## dsbA (Thiol:disulfide interchange protein), Cupriavidus metallidurans [Q1LS92]

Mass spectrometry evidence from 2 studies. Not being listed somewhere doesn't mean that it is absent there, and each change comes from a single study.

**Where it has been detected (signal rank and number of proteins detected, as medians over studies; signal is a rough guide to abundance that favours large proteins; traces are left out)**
* cultured cells [no. 340 of 1900 (2 studies, 270 to 410)]

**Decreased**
* Cupriavidus metallidurans CH34 cells in mineral water | copper ions (3 days) vs untreated | 2.2× (n=3)
* Cupriavidus metallidurans CH34 cells in mineral water | copper ions (4 days) vs untreated | 2.9× (n=3)